# arpc4 Actin-related protein 2/3 complex subunit 4 in Danio rerio

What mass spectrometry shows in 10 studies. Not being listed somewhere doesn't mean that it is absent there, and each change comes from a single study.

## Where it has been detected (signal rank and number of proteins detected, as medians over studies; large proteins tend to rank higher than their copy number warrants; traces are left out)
PAC2 cells — no. 260 of 6400 (1 study)
endothelial cells — no. 310 of 2000 (1 study)
liver — no. 680 of 5200 (1 study)
larval trunk — no. 1200 of 5700 (1 study)
embryo — no. 1300 of 5700 (2 studies, 290 to 2300)
heart — no. 580 of 1200 (1 study)
sperm — no. 1700 of 4700 (1 study)
gastrointestinal tract — no. 1100 of 1700 (1 study)

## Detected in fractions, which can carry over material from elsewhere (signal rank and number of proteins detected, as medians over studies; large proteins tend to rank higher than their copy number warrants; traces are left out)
lens, nucleus — no. 270 of 1500 (1 study)
lens, cortex — no. 360 of 1600 (1 study)